## Gallus gallus CNPY3 (DUF3456 domain-containing protein)

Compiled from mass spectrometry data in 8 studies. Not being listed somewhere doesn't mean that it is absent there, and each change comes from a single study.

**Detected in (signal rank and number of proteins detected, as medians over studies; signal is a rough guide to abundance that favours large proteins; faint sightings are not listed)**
liver	#1400 of 5300 (1 study)
chondrogenic micromass culture	#1800 of 5900 (1 study)
DT40 cells	#1900 of 6100 (1 study)
bursa of Fabricius (Gallus gallus with Reticuloendotheliosis virus)	#2000 of 5600 (1 study)
embryonic fibroblasts	#1500 of 2300 (1 study)
brain	#3500 of 6300 (1 study)
midbrain	#3600 of 5800 (1 study)

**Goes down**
chondrogenic micromass cultures from chicken embryonic limb bud chondroprogenitor cells; day 6 vs day 1 of chondrogenic culture: 1.7x (n=3)

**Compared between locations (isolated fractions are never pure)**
Gallus gallus embryo cells; migrasomes (collagen) vs cell body: 2.6x higher (n=3)
Gallus gallus embryo cells; migrasomes (trypsin) vs cell body: 2.4x higher (n=2)